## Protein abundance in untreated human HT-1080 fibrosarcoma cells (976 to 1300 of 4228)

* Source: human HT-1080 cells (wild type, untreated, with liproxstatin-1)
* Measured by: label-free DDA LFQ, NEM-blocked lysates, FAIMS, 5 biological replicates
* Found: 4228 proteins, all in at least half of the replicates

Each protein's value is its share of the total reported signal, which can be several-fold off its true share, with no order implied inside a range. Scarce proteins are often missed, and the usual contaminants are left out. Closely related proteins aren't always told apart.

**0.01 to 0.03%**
* ABCF2
* ACIN1
* AK2
* ANLN
* AP2M1
* ARF5
* ARL6IP5
* ATP5MF
* ATP5PB
* BAG2
* BAX
* BLMH
* BLVRB
* BMS1
* BOP1
* BRIX1
* BTF3L4
* BZW2
* CARHSP1
* CAST
* CAVIN1
* CEP170
* CHD4
* CHTOP
* CIRBP
* CMPK1
* CNDP2
* COLGALT1
* COPE
* COPS6
* COPZ1
* CPPED1
* CREB1
* CYFIP1
* CZIB
* DAD1
* DCPS
* DCTN4
* DDX50
* DFFA
* DLAT
* DNAJB6
* DNMT1
* DUT
* DYNC1LI1
* ECHS1
* EGFR
* EIF4G2
* EPB41L2
* ERP44
* EXOSC4
* FAM50A
* FARSA
* FERMT2
* FHL2
* FHL3
* FKBP5
* FLNC
* G3BP2
* GGH
* GTF2F2
* GYG1
* HDLBP
* HM13
* HPCAL1/HPCA
* HSP90AB4P
* ITPA
* KLC1
* KPNA1
* KTN1
* LAP3
* LRRFIP1
* LSM2
* MACF1
* MAGED2
* MESD
* MOGS
* MTREX
* MYLK
* MYOF
* NCKAP1
* NCLN
* NIBAN2
* NIFK
* NOC3L
* NPEPPS
* NPTN
* NQO1
* NSFL1C
* NUP35
* P3H1
* P4HA1
* PALM2AKAP2
* PDCD10
* PDHA1
* PDLIM1
* PFKM
* PHPT1
* PLAA
* PLOD1
* POFUT1
* PPID
* PPP1CB
* PPP1CC
* PRKAR2A
* PRPF6
* PSMD8
* PSME3
* PSMG1
* PURA
* RAB35
* RAB5A
* RANBP3
* RANGAP1
* RBM22
* RBM25
* RBM4/RBM4B
* RCC2
* RCN1
* RELA
* REXO2
* RNPS1
* RPA1
* RPL7L1
* RPP30
* RRP15
* RTN1
* S100A2
* SEPTIN9
* SERPINB5
* SKP1
* SLC38A2
* SMC4
* SMU1
* SNW1
* SOAT1
* SPTBN1
* SRP54
* SRP68
* SRPRA
* SRRM1
* STK24
* STT3A
* TBCB
* THUMPD1
* TIMM44
* TJP2
* TMED2
* TMED9
* TOMM40
* TOMM70
* TOP2A
* TPD52L2
* TPM3
* TPR
* TRAP1
* TRMT6
* TTLL12
* TUBA3D/TUBA3C/TUBA3E
* U2SURP
* UBR4
* UBXN7
* UCHL3
* UCK2
* UGGT1
* UGP2
* UMPS
* UPF1
* UQCR10
* USP14
* USP5
* VAPB
* VPS35
* WARS1
* WDR18
* ZC3H15

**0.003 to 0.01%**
* ADK
* ADSS2
* AGK
* AKT2
* ALDH18A1
* ANXA3
* AP1M1
* AP3D1
* API5
* APOL2
* ARF6
* ARL1
* ATP2B1
* ATXN2
* BAZ1B
* BLVRA
* CASP3
* CCAR1
* CCDC47
* CDC42BPA
* CDH2
* CHERP
* CLINT1
* CMBL
* COPS5
* COX5A
* COX5B
* CSNK2A2
* CSTB
* CTAG1A
* CUL1
* DBI
* DDX23
* DDX47
* DIDO1
* DIS3
* DNAJB1
* DNAJC2
* DNM2
* DPM1
* DTD1
* EIF3J
* EMG1
* ESYT1
* FABP5
* FAM120A
* GALE
* GCLM
* GFPT1
* GGCT
* GLOD4
* GNAI3
* GNB2
* GNS
* GRB2
* HCLS1
* HEATR1
* HEXIM1
* HGS
* HINT1
* IK
* IPO9
* ITGA6
* LSM3
* LUZP1
* MAP1S
* MAP2K2
* MAP4K4
* MARCKSL1
* MCMBP
* ME1
* MIF
* MRI1
* MRPS22
* MTRR
* MYH10
* NHP2
* NLE1
* NMT1
* NOL6
* NSDHL
* NUCKS1
* NUP43
* NUP62
* NUP93
* NUP98
* OPA1
* PABPN1
* PDCD6
* PDS5A
* PELO
* PFAS
* PITHD1
* PLRG1
* PMPCA
* POLR1C
* POTEE/POTEF/POTEI/…
* PPAN
* PPM1F
* PPP1R12A
* PPP1R18
* PPP1R2/PPP1R2B
* PREP
* PRPF31
* PSMB8
* PTPN1
* PUM3
* PYCR2
* RBM12
* RBM17
* RBM26
* RNF114
* RO60
* RRM1
* RRM2
* S100A16
* SAR1B
* SART1
* SART3
* SEC23IP
* SEC24C
* SERPINB6
* SETDB1
* SNU13
* SNX1
* SPCS1
* SRSF9
* SSR4
* SYNJ2BP
* TBL3
* TECR
* TEX10
* TMA7/TMA7B
* TMEM109
* TPM4
* TSPO
* TXNDC9
* UBE2T
* UBQLN2
* UGDH
* UQCRFS1/UQCRFS1P1
* USP39
* UTP14A
* VPS29
* WDR77
* XPNPEP1
* XPO5
* XPOT
* ZNF622